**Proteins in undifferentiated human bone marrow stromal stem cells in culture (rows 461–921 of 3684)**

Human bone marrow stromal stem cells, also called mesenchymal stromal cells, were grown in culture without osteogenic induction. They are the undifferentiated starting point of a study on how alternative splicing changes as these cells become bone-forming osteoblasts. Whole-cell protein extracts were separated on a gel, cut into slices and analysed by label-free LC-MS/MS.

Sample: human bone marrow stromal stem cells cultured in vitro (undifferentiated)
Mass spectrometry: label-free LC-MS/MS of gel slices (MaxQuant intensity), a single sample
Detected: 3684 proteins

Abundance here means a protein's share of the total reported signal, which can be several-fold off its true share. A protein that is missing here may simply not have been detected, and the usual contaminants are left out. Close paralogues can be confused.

| Gene | Amount (ppm) |
| --- | --- |
| SRP68 | 250 |
| CAD | 250 |
| OXCT1 | 240 |
| PSMC3 | 240 |
| RNPEP | 240 |
| MCM3 | 240 |
| RAB5C | 240 |
| KPNA2 | 240 |
| ATAD3A/ATAD3B | 240 |
| EEF1B2 | 240 |
| ATP6V1B2 | 240 |
| CCDC47 | 240 |
| UGP2 | 240 |
| CDC42 | 240 |
| RPL6 | 230 |
| RAB5A | 230 |
| ARHGAP1 | 230 |
| SLC25A11 | 230 |
| TXLNA | 230 |
| LAMB1 | 230 |
| G3BP1 | 230 |
| COMT | 230 |
| GART | 230 |
| USO1 | 230 |
| RAI14 | 230 |
| STT3A | 230 |
| S100A6 | 230 |
| ELAVL1 | 230 |
| PGLS | 230 |
| EIF6 | 230 |
| PGM3 | 230 |
| CKB | 230 |
| CKAP5 | 230 |
| OAT | 220 |
| PYCR1 | 220 |
| NNT | 220 |
| ALDH7A1 | 220 |
| IDH1 | 220 |
| DSTN | 220 |
| NCEH1 | 220 |
| GMPS | 220 |
| DDX17 | 220 |
| RPS7 | 220 |
| PLXNB2 | 220 |
| IPO9 | 220 |
| PSMD1 | 220 |
| SLC1A5 | 210 |
| AK1 | 210 |
| CBR1 | 210 |
| RAN | 210 |
| TRIM28 | 210 |
| PCNA | 210 |
| GNAI2 | 210 |
| UBA6 | 210 |
| SQOR | 210 |
| FXR1 | 210 |
| RACK1 | 210 |
| RAB14 | 210 |
| ACAT1 | 210 |
| PCYOX1 | 210 |
| SUN2 | 210 |
| GSTK1 | 200 |
| RCN3 | 200 |
| H1-2 | 200 |
| RPL9 | 200 |
| CORO1B | 200 |
| GBA1 | 200 |
| PDLIM5 | 200 |
| CUL4B | 200 |
| RPS5 | 200 |
| NT5E | 200 |
| DPP3 | 200 |
| ACAA2 | 200 |
| PPP1R12A | 200 |
| RPL29 | 200 |
| ILVBL | 200 |
| YWHAG | 200 |
| HUWE1 | 200 |
| PHB2 | 200 |
| SLC25A3 | 200 |
| ASS1 | 200 |
| H1-5 | 200 |
| PRDX2 | 200 |
| PRDX4 | 190 |
| CTTN | 190 |
| NARS1 | 190 |
| HADHB | 190 |
| NAMPT | 190 |
| UPF1 | 190 |
| NRDC | 190 |
| DNAJC3 | 190 |
| TALDO1 | 190 |
| PSMC6 | 190 |
| FARSB | 190 |
| KPNA4 | 190 |
| PSMB1 | 190 |
| HNRNPF | 190 |
| FKBP9 | 190 |
| PICALM | 190 |
| PRDX5 | 190 |
| GLG1 | 190 |
| CNN3 | 190 |
| FTH1 | 190 |
| DHX15 | 190 |
| TNPO1 | 190 |
| EIF3D | 190 |
| ENG | 190 |
| RPL5 | 190 |
| AP2M1 | 190 |
| RAB3D | 180 |
| SNX2 | 180 |
| PCK2 | 180 |
| POGLUT3 | 180 |
| ARL6IP5 | 180 |
| SRPRA | 180 |
| CHID1 | 180 |
| APEH | 180 |
| NAPA | 180 |
| GOLGA2 | 180 |
| TMED9 | 180 |
| NRP1 | 180 |
| PYGB | 180 |
| RPS25 | 180 |
| ETFB | 180 |
| ROCK2 | 180 |
| CCAR2 | 180 |
| ETF1 | 180 |
| LONP1 | 180 |
| TBCD | 180 |
| PFAS | 180 |
| GNB1 | 180 |
| EIF3G | 180 |
| EIF4A3 | 180 |
| PSMC1 | 180 |
| MCM4 | 180 |
| FKBP4 | 180 |
| HNRNPL | 180 |
| FAP | 180 |
| SDHA | 180 |
| DDX6 | 170 |
| RPL26 | 170 |
| UBQLN1 | 170 |
| GBP1 | 170 |
| APMAP | 170 |
| MAT2A | 170 |
| PACSIN2 | 170 |
| P3H3 | 170 |
| FAM120A | 170 |
| PDAP1 | 170 |
| TXNRD1 | 170 |
| PEBP1 | 170 |
| PSMD4 | 170 |
| RPL18A | 170 |
| RAP1GDS1 | 170 |
| HSD17B10 | 170 |
| CNN2 | 170 |
| LSS | 170 |
| TUBB6 | 170 |
| RPS17 | 170 |
| TSN | 170 |
| CSDE1 | 170 |
| WASHC5 | 170 |
| NACA | 170 |
| SNAP23 | 170 |
| RRM1 | 170 |
| COLGALT1 | 160 |
| PGS1 | 160 |
| ALDH4A1 | 160 |
| FLII | 160 |
| ACSL3 | 160 |
| LAP3 | 160 |
| SEPTIN7 | 160 |
| EGFR | 160 |
| GOLGA4 | 160 |
| PDLIM1 | 160 |
| SBDS | 160 |
| RPL27 | 160 |
| RAB32 | 160 |
| HNRNPUL2 | 160 |
| PDLIM7 | 160 |
| POLR2B | 160 |
| RTRAF | 160 |
| NPLOC4 | 160 |
| RPL8 | 160 |
| PSMD7 | 160 |
| SF3A3 | 160 |
| PPP1CA | 160 |
| NCLN | 160 |
| AK2 | 160 |
| CAPZA1 | 160 |
| PML | 160 |
| ASPH | 160 |
| ETHE1 | 160 |
| SERPINB6 | 160 |
| EIF5B | 160 |
| SCCPDH | 160 |
| TPP1 | 160 |
| USP7 | 160 |
| ATP5PO | 160 |
| SUCLG2 | 160 |
| KPNA3 | 150 |
| SRSF3 | 150 |
| ANKFY1 | 150 |
| DDX21 | 150 |
| ATP5F1C | 150 |
| PAPSS1 | 150 |
| RUVBL1 | 150 |
| NAP1L4 | 150 |
| RECQL | 150 |
| MRC2 | 150 |
| NUP155 | 150 |
| BASP1 | 150 |
| PXDN | 150 |
| DDX27 | 150 |
| RPL23A | 150 |
| RAB3GAP2 | 150 |
| WARS1 | 150 |
| LRRC47 | 150 |
| PSME2 | 150 |
| ILF3 | 150 |
| MAP1A | 150 |
| RPL14 | 150 |
| NUDT21 | 150 |
| PSAT1 | 150 |
| RUVBL2 | 150 |
| RAB1B/RAB1C | 150 |
| PSMD11 | 150 |
| DYNC1LI1 | 150 |
| PRPF19 | 150 |
| PGM2 | 150 |
| RRAS | 150 |
| OXSR1 | 150 |
| YME1L1 | 150 |
| CBX3 | 150 |
| GOLGB1 | 150 |
| SERPINB2 | 150 |
| PRPF8 | 140 |
| ARPC3 | 140 |
| DOCK7 | 140 |
| DIAPH1 | 140 |
| PPP1R18 | 140 |
| ME2 | 140 |
| MARS1 | 140 |
| HAT1 | 140 |
| HECTD1 | 140 |
| TFG | 140 |
| DBN1 | 140 |
| PSMD6 | 140 |
| RPS15A | 140 |
| UQCRFS1 | 140 |
| GPD2 | 140 |
| FHL2 | 140 |
| NCSTN | 140 |
| ITGA11 | 140 |
| RPS26/RPS26P11 | 140 |
| ITGA6 | 140 |
| EIF4A2 | 140 |
| BAG6 | 140 |
| RPS24 | 140 |
| ENO2 | 140 |
| TMOD3 | 140 |
| RPL7 | 140 |
| RPS14 | 140 |
| HSP90AB2P | 140 |
| RPL27A | 140 |
| HLA-B | 140 |
| HDAC2 | 140 |
| GOLT1B | 140 |
| GNS | 140 |
| LRRC40 | 140 |
| NUDC | 140 |
| NCKAP1 | 140 |
| CD81 | 140 |
| TM9SF2 | 140 |
| CACYBP | 140 |
| BAG2 | 140 |
| RPL19 | 140 |
| H2AC14/H2AC12/H2AJ/… | 140 |
| DNAJC7 | 130 |
| MCM5 | 130 |
| GSPT1/GSPT2 | 130 |
| RPL31 | 130 |
| EIF2S2 | 130 |
| PSMD13 | 130 |
| MYO6 | 130 |
| CCDC6 | 130 |
| SFXN3 | 130 |
| APEX1 | 130 |
| SEC24C | 130 |
| ECHS1 | 130 |
| SRP72 | 130 |
| PARVA | 130 |
| HEXB | 130 |
| RPS6 | 130 |
| ERO1A | 130 |
| RELA | 130 |
| LETM1 | 130 |
| YBX3 | 130 |
| AP1M1 | 130 |
| OPTN | 130 |
| SERBP1 | 130 |
| AHCY | 130 |
| PGRMC2 | 130 |
| PRKAR1A | 130 |
| ESYT2 | 130 |
| STXBP1 | 130 |
| MTPN | 130 |
| SEC24D | 130 |
| STX7 | 130 |
| ATP5PB | 130 |
| SMARCC2 | 130 |
| TMPO | 130 |
| GBF1 | 130 |
| OGDH | 130 |
| RHOC | 130 |
| SH3GL1 | 130 |
| CDC37 | 130 |
| RHOA | 130 |
| TICAM2/TMED7 | 130 |
| MDH1 | 130 |
| NUDCD1 | 130 |
| PAFAH1B3 | 130 |
| SERPINE1 | 120 |
| LSM2 | 120 |
| EIF4G2 | 120 |
| ACACA | 120 |
| RPS16 | 120 |
| RPA1 | 120 |
| USP9X | 120 |
| SF3A1 | 120 |
| NUP205 | 120 |
| API5 | 120 |
| FKBP3 | 120 |
| EIF3E | 120 |
| PSMB6 | 120 |
| HNRNPA3 | 120 |
| NUP93 | 120 |
| RCN2 | 120 |
| ATP6V1H | 120 |
| PSMA4 | 120 |
| PSMB4 | 120 |
| IARS2 | 120 |
| SEPHS1 | 120 |
| ILK | 120 |
| QDPR | 120 |
| TPD52L2 | 120 |
| NAGK | 120 |
| CNTNAP1 | 120 |
| NMT1 | 120 |
| CARM1 | 120 |
| CSNK2A1/CSNK2A3 | 120 |
| ENAH | 120 |
| HDGF | 120 |
| PSMB5 | 120 |
| MAPRE1 | 120 |
| HP1BP3 | 120 |
| LTA4H | 120 |
| FYCO1 | 120 |
| ACO1 | 120 |
| PSMA3 | 120 |
| IQGAP3 | 120 |
| AP2A2 | 120 |
| FBLN1 | 120 |
| MOGS | 120 |
| ARPC2 | 120 |
| FAH | 120 |
| PELP1 | 120 |
| MRPL43 | 110 |
| SQSTM1 | 110 |
| EFHD2 | 110 |
| ARF5 | 110 |
| PARP4 | 110 |
| NCAPD2 | 110 |
| ELP1 | 110 |
| SRSF1 | 110 |
| C1QBP | 110 |
| NRBP1 | 110 |
| PITRM1 | 110 |
| SRM | 110 |
| RPS11 | 110 |
| STT3B | 110 |
| MMP14 | 110 |
| DAD1 | 110 |
| HEXA | 110 |
| BPNT2 | 110 |
| ESD | 110 |
| AIMP1 | 110 |
| TMEM214 | 110 |
| KPNA1 | 110 |
| SEC63 | 110 |
| NSFL1C | 110 |
| CD151 | 110 |
| EIF5 | 110 |
| CAPG | 110 |
| BZW1 | 110 |
| UBE2N/UBE2NL | 110 |
| TARDBP | 110 |
| UFL1 | 110 |
| TIMM44 | 110 |
| PPIC | 110 |
| PSMD5 | 110 |
| NTMT1 | 110 |
| TBRG4 | 110 |
| HK2 | 110 |
| ARHGAP18 | 110 |
| HOOK3 | 110 |
| ALDH1A3 | 110 |
| LMF2 | 110 |
| HERC4 | 110 |
| CPSF1 | 110 |
| ERAP1 | 110 |
| LNPEP | 110 |
| TRIP12 | 110 |
| VAPA | 110 |
| ETFA | 110 |
| H4C1 | 100 |
| EPB41L2 | 100 |
| GLB1 | 100 |
| AKR1A1 | 100 |
| MCAM | 100 |
| HNRNPR | 100 |
| OLA1 | 100 |
| LRRC59 | 100 |
| UBA7 | 100 |
| XPOT | 100 |
| DDX19A | 100 |
| RBM3 | 100 |
| ACOT7 | 100 |
| TMEM165 | 100 |
| UNC45A | 100 |
| SERPINB1 | 100 |
| RAB21 | 100 |
| ALDH1L2 | 100 |
| RPS2 | 100 |
| ADSL | 100 |
| SLC25A6 | 100 |
| COL5A2 | 100 |
| H2BC13/H2BC14/H2BC15/… | 100 |
| PIGS | 99 |
| FNDC3B | 99 |
| SF1 | 99 |
| PNP | 99 |
| ATP2B1 | 99 |
| RFTN1 | 99 |
| LRRFIP1 | 99 |
| AKAP12 | 98 |
| SLC44A2 | 98 |
| CCDC22 | 98 |
| PSMD9 | 98 |
| FUS | 98 |
| ARPC1B | 98 |
| BSG | 98 |
| ALDH9A1 | 98 |
| CTNND1 | 97 |
| TGFBI | 97 |
| RAD50 | 97 |
| NCBP1 | 96 |
| XPNPEP1 | 96 |
| SERPINE2 | 96 |
| RAB35 | 95 |
| RBBP7 | 95 |